**glutathione S-transferase Mu 1 isoform X3 (XP_001495425.1), Equus caballus**

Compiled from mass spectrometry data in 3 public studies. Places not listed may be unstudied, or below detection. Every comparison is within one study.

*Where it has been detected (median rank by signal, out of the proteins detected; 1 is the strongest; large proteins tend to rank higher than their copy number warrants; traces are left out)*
gluteal muscle  rank 44 of 310 (1 study)
conceptus  rank 500 of 730 (1 study)

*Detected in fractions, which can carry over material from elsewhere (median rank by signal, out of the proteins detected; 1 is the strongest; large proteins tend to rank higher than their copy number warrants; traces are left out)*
uterine fluid, extracellular vesicles  rank 280 of 950 (1 study)